## TCDM_01142 (Protein kinase), Trypanosoma cruzi

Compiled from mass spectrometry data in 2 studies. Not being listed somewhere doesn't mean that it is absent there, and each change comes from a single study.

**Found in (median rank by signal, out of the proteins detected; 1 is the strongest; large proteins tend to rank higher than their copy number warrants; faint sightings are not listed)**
* cultured cells (Trypanosoma cruzi with Rattus norvegicus) [no. 1600 of 3100 (1 study)]
* cultured cells [no. 1800 of 3400 (2 studies, 1800 to 1900)]

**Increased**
* Trypanosoma cruzi Sylvio X10 metacyclic trypomastigotes purified from culture vs Trypanosoma cruzi Sylvio X10 epimastigotes from axenic culture | metacyclic trypomastigotes vs epimastigotes | 1.3x (n=4)

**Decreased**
* Trypanosoma cruzi Sylvio X10 cell culture-derived trypomastigotes from infected H9-C2 cardiomyocyte cultures vs Trypanosoma cruzi Sylvio X10 epimastigotes from axenic culture | cell-derived trypomastigotes vs epimastigotes | 1.6x (n=4)